**PP_0350 – Outer membrane ferrichrome-iron receptor, Pseudomonas putida**

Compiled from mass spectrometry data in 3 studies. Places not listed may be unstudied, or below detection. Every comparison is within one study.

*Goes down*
Pseudomonas putida KT2440 strain HGL0640 cultured in M9 glucose medium | isoprenol vs no isoprenol | quantified only in 0640 no isoprenol (n=3)
Pseudomonas putida KT2440 cells in early exponential growth | 30 mM NaF vs no NaF in PP_3125 deletion | 2.5× (n=3)
Pseudomonas putida KT2440 cells in early exponential growth | 0.2 mM NaF vs no NaF in crcB deletion | 2× (n=3)
Pseudomonas putida KT2440 cells | 50 uM PQQ vs DMSO, start-phase culture | 1.6× (n=4)

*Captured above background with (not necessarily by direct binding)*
Pseudomonas putida KT2440 cells labeled in situ and enriched on streptavidin | PQQ2 probe vs native PQQ | 5.8× (n=4)